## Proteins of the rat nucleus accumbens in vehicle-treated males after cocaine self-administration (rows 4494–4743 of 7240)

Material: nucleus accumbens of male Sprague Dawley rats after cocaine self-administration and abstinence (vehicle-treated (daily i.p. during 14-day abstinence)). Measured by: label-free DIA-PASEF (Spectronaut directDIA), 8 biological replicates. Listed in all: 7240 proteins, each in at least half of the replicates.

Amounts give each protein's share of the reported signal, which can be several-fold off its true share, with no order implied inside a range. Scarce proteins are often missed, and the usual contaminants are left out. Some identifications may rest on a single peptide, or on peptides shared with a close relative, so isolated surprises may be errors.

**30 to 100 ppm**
Abca2 ATP-binding cassette sub-family A member 2 [Q9ESR9]
Abcb10 ATP binding cassette subfamily B member 10 [Q5FVL8]
Abhd17a Alpha/beta hydrolase domain-containing protein 17A [Q5XIJ5]
Abl1 Tyrosine-protein kinase [E9PT20]
Acot1 Acyl-coenzyme A thioesterase 1 [O88267]
Adipoq Adiponectin, C1Q and collagen domain containing [Q8K3R4]
Afm Afamin [P36953]
Agt Angiotensinogen [P01015]
Aif1l Allograft inflammatory factor 1-like [D3ZRD9]
Aktip AKT-interacting protein [Q5FVH4]
Alg11 GDP-Man:Man(3)GlcNAc(2)-PP-Dol alpha-1,2-mannosyltransferase [D3ZCQ2]
Amer2 APC membrane recruitment protein 2 [A0A0G2JWK6]
Amigo1 Amphoterin-induced protein 1 [Q80ZD7]
Ankrd17 Ankyrin repeat domain 17 [A0A8I6AAR9]
Arap1 ArfGAP with RhoGAP domain, ankyrin repeat and PH domain 1 [A0A8I6AQA1]
Arid1b AT-rich interaction domain 1B [A0A0G2JVD3]
Arl2bp ADP-ribosylation factor-like protein 2-binding protein [Q4V8C5]
Asah2 Neutral ceramidase [Q91XT9]
Bad Bcl2-associated agonist of cell death [O35147]
Bcl2l1 Bcl-2-like protein 1 [P53563]
Bod1l1 Biorientation of chromosomes in cell division 1-like 1 [A0A8I6A1A3]
Brd4 Bromodomain containing 4 [A0A8I5Y0G8]
Bud31 Protein BUD31 homolog [O70454]
C9 Complement component C9 [Q62930]
Cacnb2 Voltage-dependent L-type calcium channel subunit beta-2 [A0A8I6A7Q8]
Cacng3 Voltage-dependent calcium channel gamma-3 subunit [Q8VHX0]
Ccdc25 Coiled-coil domain-containing protein 25 [D4AAU6]
Ccdc85a Coiled-coil domain containing 85A [A0A0G2KAJ5]
Ccnyl1 Cyclin Y-like 1 [A0A8I5ZUQ3]
Cdc42ep1 Cdc42 effector protein 1 [A1A5P0]
Cdh9 Cadherin 9 [D3ZFQ5]
Cdk16 Cyclin-dependent kinase 16 [Q63686]
Cept1 Choline/ethanolaminephosphotransferase 1 [Q6AXM5]
Cfi Complement factor I [Q9WUW3]
Cftr Cystic fibrosis transmembrane conductance regulator [P34158]
Chrm4 Muscarinic acetylcholine receptor M4 [P08485]
Cobl Protein cordon-bleu [D3ZUI5]
Coch Cochlin [A0A8I5ZPB6]
Copg1 Coatomer subunit gamma-1 [Q4AEF8]
Coq10a Coenzyme Q10A [A0A0G2JYY6]
Cpsf1 Cleavage and polyadenylation specific factor 1 [A0A0G2JYV2]
Cpsf2 Cleavage and polyadenylation specificity factor subunit 2 [A0A0G2KA08]
Cptp Ceramide-1-phosphate transfer protein [Q5XIS2]
Creb1 Cyclic AMP-responsive element-binding protein 1 [P15337]
Csad Cysteine sulfinic acid decarboxylase [Q64611]
Ctsa Carboxypeptidase [A0A8I6ARV9]
Cutc Copper homeostasis protein cutC homolog [A0A8I5ZQP8]
Cxadr Coxsackievirus and adenovirus receptor homolog [Q9R066]
Dcn Decorin [Q01129]
Dda1 DET1- and DDB1-associated protein 1 [A0A8I6A0C8]
Ddrgk1 DDRGK domain-containing protein 1 [D3ZAS9]
Dennd1a DENN domain containing 1A [A0A8I5ZKB0]
Dennd4b DENN domain containing 4B [A0A8I6AH06]
Dgkg Diacylglycerol kinase gamma [P49620]
Dgkq Diacylglycerol kinase theta [D3ZEY4]
Diaph2 Diaphanous-related formin 2 [A0A8I5ZLR9]
Dipk1b Divergent protein kinase domain 1B [Q5FVL3]
Dnaaf5 Dynein, axonemal, assembly factor 5 [G3V943]
Dpy19l1 Protein C-mannosyl-transferase DPY19L1 [D4AD75]
Drd1 D(1A) dopamine receptor [P18901]
Drg1 Developmentally regulated GTP binding protein 1 [A0A8J8YRV3]
Ece2 endothelin-converting enzyme 1 [A0A8I6B1B3]
Eepd1 Endonuclease/exonuclease/phosphatase family domain-containing protein 1 [Q5XI74]
Elavl4 ELAV-like protein 4 [O09032]
Elmod1 ELMO domain containing 1 [A0A8I6GJG9]
Emc4 ER membrane protein complex subunit 4 [D4A0W1]
ENSRNOG00000064207 Ig-like domain-containing protein [A0A8I6A583]
ENSRNOG00000066236 Uncharacterized protein [A0A8I5ZXR9]
Entpd1 Ectonucleoside triphosphate diphosphohydrolase 1 [P97687]
Etnk1 ethanolamine kinase [A0A8I6AFB2]
F8a1 40-kDa huntingtin-associated protein [M0RDU0]
Fam107b Protein FAM107B [Q5U4F3]
Fgf14 Fibroblast growth factor 14 [Q8R5L7]
Flnb Filamin B [A0A0G2JXT8]
Ftl1 Ferritin light chain 1 [P02793]
Gabrg1 Gamma-aminobutyric acid receptor subunit gamma-1 [P23574]
Gapdh-ps1 glyceraldehyde-3-phosphate dehydrogenase (phosphorylating) [A0A8I6AAX6]
Gc Vitamin D-binding protein [A0A8I5ZW66]
Gcat Glycine C-acetyltransferase [A0A0G2K2Q2]
Gga3 ADP-ribosylation factor-binding protein GGA3 [A0A0G2JV04]
Glce heparosan-N-sulfate-glucuronate 5-epimerase [D3ZIK0]
Glipr2 GLI pathogenesis-related 2 [A0A8I5ZJ62]
Glrx2 Glutaredoxin-2, mitochondrial [Q6AXW1]
Glt1d1 Glycosyltransferase 1 domain containing 1 [A0A8I6GMK0]
Gm2a Ganglioside GM2 activator [A0A0G2K1K3]
Gna14 Guanine nucleotide-binding protein subunit alpha [A0A8J8XRQ3]
Golga3 Golgin A3 [D3ZLD5]
Gprasp1 G-protein coupled receptor-associated sorting protein 1 [Q920R4]
Grin2a Glutamate receptor ionotropic, NMDA 2A [Q00959]
Gtf2a1 Transcription initiation factor IIA subunit 1 [O08949]
Heatr5b HEAT repeat containing 5B [A0A8I6GJQ5]
Hectd3 HECT domain E3 ubiquitin protein ligase 3 [F1LVZ9]
Hecw1 HECT-type E3 ubiquitin transferase [A0A8I5ZQP0]
Hm13 Histocompatibility minor 13 [A0A8I5Y7G8]
Hoga1 4-hydroxy-2-oxoglutarate aldolase, mitochondrial [D4A2K1]
Hspb1 Heat shock protein beta-1 [G3V913]
Hspb8 Heat shock protein beta-8 [Q9EPX0]
Hspd1l1 60 kDa heat shock protein, mitochondrial [A0A8I6ACT0]
Ift46 Intraflagellar transport protein 46 homolog [Q6AXQ9]
Ints3 Integrator complex subunit 3 [D3ZUT9]
Isoc2 Isochorismatase domain-containing protein 2 [Q5U3Z3]
Itch E3 ubiquitin-protein ligase [A0A0G2K9T1]
Itih2 Inter-alpha-trypsin inhibitor heavy chain 2 [A0A8I5ZVC4]
Jakmip1 Janus kinase and microtubule-interacting protein 1 [Q3SWS9]
Kat7 Histone acetyltransferase KAT7 [Q810T5]
Kctd21 Potassium channel tetramerization domain containing 21 [D4ADH5]
Krt8 Keratin, type II cytoskeletal 8 [Q10758]
Larp6 La ribonucleoprotein 6, translational regulator [D3ZCR5]
Lbr Delta(14)-sterol reductase LBR [A0A8I6AEP6]
Lemd3 LEM domain containing 3 [A0A8I6GK62]
Lmtk2 Lemur tyrosine kinase 2 [A0A8I5ZW62]
Lrp1b LDL receptor related protein 1B [A0A8I6AQY2]
Lrrc10b Leucine rich repeat containing 10B [D3ZED9]
Lrrc4c Leucine rich repeat containing 4C [D3ZXT1]
Lsm7 LSM7 homolog, U6 small nuclear RNA and mRNA degradation associated [A0A8I5ZMR4]
Lypd1 Ly6/PLAUR domain-containing protein 1 [Q66H42]
Lyrm7 Complex III assembly factor LYRM7 [B4F7A1]
Man2a2 Alpha-mannosidase [A0A0G2JWG1]
Mapk8ip1 C-Jun-amino-terminal kinase-interacting protein 1 [Q9R237]
Mcam Cell surface glycoprotein MUC18 [Q9EPF2]
Mcat Malonyl-CoA-acyl carrier protein transacylase [D3ZPF2]
Mctp1 Multiple C2 and transmembrane domain containing 1 [A0A286YFH5]
Mrpl12 Mitochondrial ribosomal protein L12 [D3ZXF9]
Mrpl19 Large ribosomal subunit protein bL19m [D4A4A9]
Mrpl54 Large ribosomal subunit protein mL54 [D3Z9K2]
Mrps18a Mitochondrial ribosomal protein S18A [Q6PDU2]
Mrps23 Mitochondrial ribosomal protein S23 [D3ZIN7]
Mrps24 Mitochondrial ribosomal protein S24 [A9UMV2]
Mrps6 Small ribosomal subunit protein bS6m [A0A8I5ZVY2]
Mustn1 Musculoskeletal embryonic nuclear protein 1 [Q80XX4]
Mxra7 Matrix remodeling associated 7 [A0A8I6GB26]
Mybbp1a Myb-binding protein 1A [O35821]
Myo1e Unconventional myosin-Ie [Q63356]
Myo9a Unconventional myosin-IXa [Q9Z1N3]
Myo9b Unconventional myosin-IXb [Q63358]
Naa30 N(alpha)-acetyltransferase 30, NatC catalytic subunit [D3ZWS6]
Nasp Nuclear autoantigenic sperm protein [Q66HD3]
Nav3 Neuron navigator 3 [A0A8I5ZLL1]
Nckap1l NCK associated protein 1 like [A0A0G2JUF9]
Ndor1 NADPH-dependent diflavin oxidoreductase 1 [A0A8I6A985]
Nek3 NIMA-related kinase 3 [A0A0G2K6R1]
Nfyb Nuclear transcription factor Y subunit beta [P63140]
Nipa1 NIPA magnesium transporter 1 [F1M5J3]
Nt5c 5', 3'-nucleotidase, cytosolic [D3ZWR1]
Ntng2 Netrin G2 [A0A0G2K5J5]
Ntpcr Nucleoside-triphosphatase, cancer-related [A0A8I6GIM3]
Nudcd1 NudC domain-containing protein 1 [A0A8I6AGF4]
Ocln Occludin [Q6P6T5]
Oprm1 Mu-type opioid receptor [P33535]
P2rx7 P2X purinoceptor 7 [Q64663]
P4ha1 Prolyl 4-hydroxylase subunit alpha-1 [P54001]
Parl Presenilin-associated rhomboid-like protein, mitochondrial [Q3B8P0]
Pcna Proliferating cell nuclear antigen [P04961]
Pde6d Retinal rod rhodopsin-sensitive cGMP 3',5'-cyclic phosphodiesterase subunit delta [D3ZRD3]
Pex10 RING-type E3 ubiquitin transferase [D3ZC81]
Pex3 Peroxisomal biogenesis factor 3 [Q9JJK4]
Pgm5 Phosphoglucomutase-like protein 5 [D3ZVR9]
Phip Pleckstrin homology domain interacting protein [F1M3B3]
Pigu GPI-anchor transamidase component PIGU [Q8CHJ1]
Plcb3 1-phosphatidylinositol 4,5-bisphosphate phosphodiesterase beta-3 [Q99JE6]
Pllp Plasmolipin [P47987]
Plpp1 Phospholipid phosphatase 1 [O08564]
Pls1 Plastin 1 [A0A0G2QC04]
Pofut1 GDP-fucose protein O-fucosyltransferase 1 [Q6EV70]
Ppig Peptidyl-prolyl cis-trans isomerase G [O55035]
Ppih Peptidyl-prolyl cis-trans isomerase [A0A8I5ZMT9]
Ppp1r16b Protein phosphatase 1, regulatory subunit 16B [D4AA72]
Ppp1r3f Protein phosphatase 1, regulatory subunit 3F [A0A8I6AHW4]
Ppp6r2 Protein phosphatase 6, regulatory subunit 2 [A0A0G2JV49]
Prkaa2 5'-AMP-activated protein kinase catalytic subunit alpha-2 [Q09137]
Prkag1 5'-AMP-activated protein kinase subunit gamma-1 [A0A8L2R2B3]
Prkg2 cGMP-dependent protein kinase 2 [Q64595]
Prrc1 Protein PRRC1 [Q3T1I4]
Prtfdc1 Phosphoribosyl transferase domain containing 1 [A0A8I6AV37]
Psme3 Glucose-6-phosphatase catalytic subunit 1 [A0A096MKF4]
Ptp4a2 Protein tyrosine phosphatase type IVA 2 [Q6P9X4]
Q642A4 UPF0598 protein C8orf82 homolog
Qrsl1 Glutamyl-tRNA(Gln) amidotransferase subunit A, mitochondrial [Q5FWT5]
Rabgap1l RAB GTPase activating protein 1-like [A0A8I6G9C0]
Rabl2 RAB, member of RAS oncogene family like 2 [A0A0G2QC52]
Rbm3 RNA-binding protein 3 [Q925G0]
Rbmx RNA-binding motif protein, X chromosome [Q4V898]
Rcbtb2 RCC1 and BTB domain-containing protein 2 [Q6P798]
Reep6 Receptor expression-enhancing protein 6 [Q5XI60]
Retreg2 Reticulophagy regulator family member 2 [A0A8L2UMN5]
Rfk riboflavin kinase [A6I0J6]
Rims2 Regulating synaptic membrane exocytosis 2 [A0A096P6M8]
Rlbp1 Retinaldehyde binding protein 1 [D3Z956]
Rnf7 cullin-RING-type E3 NEDD8 transferase [D3Z8P1]
Rsf1 Remodeling and spacing factor 1 [D3ZGQ8]
Rundc3b RUN domain-containing protein 3B [Q3B7K9]
Scoc Short coiled-coil protein [Q5RJZ6]
Sec63 SEC63 homolog, protein translocation regulator [A0A0G2JUJ9]
Sephs1 Selenide, water dikinase 1 [D3ZFY0]
Sestd1 SEC14 and spectrin domain containing 1 [B5DFL9]
Sgk3 Serine/threonine-protein kinase Sgk3 [Q8R4V0]
Sh3pxd2a SH3 and PX domains 2A [A0A0G2JX92]
Sin3a SIN3 transcription regulator family member A [A0A0G2K3H5]
Slc12a6 Solute carrier family 12, member 6 [A0A8I5ZZ36]
Slc1a1 Excitatory amino acid transporter 3 [P51907]
Slc39a10 Solute carrier family 39 member 10 [A0A1W2Q626]
Slc7a10 Solute carrier family 7 member 10 [Q75T81]
Slc9a6 Sodium/hydrogen exchanger 6 [D3ZJ86]
Smad4 Mothers against decapentaplegic homolog 4 [O70437]
Smap1 Small ArfGAP 1 [A0A8I6AHW7]
Smarca1 SWI/SNF related, matrix associated, actin dependent regulator of chromatin, subfamily a, member 1 [A0A8I6AH59]
Snurf-ps2 Small nuclear ribonucleoprotein-associated protein [A0A8I5XW32]
Snw1 SNW domain-containing protein 1 [D4A8G7]
Snx15 Sorting nexin-15 [Q4V896]
Snx16 Sorting nexin-16 [P57769]
Snx24 Sorting nexin-24 [Q5U2S5]
Spg21 Maspardin [Q5XIC4]
Sptlc1 Serine palmitoyltransferase 1 [D4A2H2]
Sptlc2 Serine palmitoyltransferase 2 [Q3B7D2]
Stard7 StAR-related lipid transfer domain containing 7 [A0A8I6ATX5]
Stx17 Syntaxin-17 [Q9Z158]
Syne2 Spectrin repeat containing nuclear envelope protein 2 [A0A8I5ZM90]
Taf15 TATA-box binding protein associated factor 15 [A0A0G2K3Z7]
Tbp TATA-box-binding protein [A0A8I6AFF5]
Tecpr1 Tectonin beta-propeller repeat-containing protein 1 [Q3ZBA0]
Thsd7a Thrombospondin type 1 domain containing 7A [F1MA97]
Tigar Fructose-2,6-bisphosphatase TIGAR [A0A0G2K8S8]
Timp2 Metalloproteinase inhibitor 2 [P30121]
Tinagl1 Tubulointerstitial nephritis antigen-like [Q9EQT5]
Tmem119 Transmembrane protein 119 [F6T7Z2]
Tmem126b Complex I assembly factor TMEM126B, mitochondrial [B2RZD2]
Tmem143 Transmembrane protein 143 [A0A8I6AKM8]
Tmem94 Transmembrane protein 94 [A0A8I6AA40]
Tnfaip8l3 TNF alpha induced protein 8 like 3 [F1LX20]
Tns1 Tensin 1 [A0A8I5Y194]
Tns3 Tensin 3 [A0A8I5ZST1]
Tpgs1 Tubulin polyglutamylase complex subunit 1 [D4A463]
Trappc2b Trafficking protein particle complex subunit 2B [D3ZVF4]
Tub Tubby protein homolog [O88808]
Uba5 Ubiquitin-like modifier-activating enzyme 5 [Q5M7A4]
Ubap1 Ubiquitin-associated protein 1 [Q5XIS7]
Ube2j1 E2 ubiquitin-conjugating enzyme [A0A096MKH4]
Unk Unk zinc finger [D3ZV40]
Uros uroporphyrinogen-III synthase [Q5XIF2]
Usp8 ubiquitinyl hydrolase 1 [D3ZN39]
Vps39 VPS39 subunit of HOPS complex [A0A0G2KA50]
Wdr35 WD repeat-containing protein 35 [A6N6J5]
Wdr45 WD repeat domain phosphoinositide-interacting protein 4 [A0A140TAA5]
Wdr6 tRNA (34-2'-O)-methyltransferase regulator WDR6 [Q5XFW6]
Wdr91 WD repeat-containing protein 91 [B2RYI0]
Wwp1 HECT-type E3 ubiquitin transferase [F7FIK1]
Ypel5 Protein yippee-like [D4A4Q3]
Zc3hc1 Zc3hc1 protein [B2RYM6]
Zpr1 ZPR1 zinc finger [A0A8I6AUQ7]
Zyx Zyxin [A0A8I6AV84]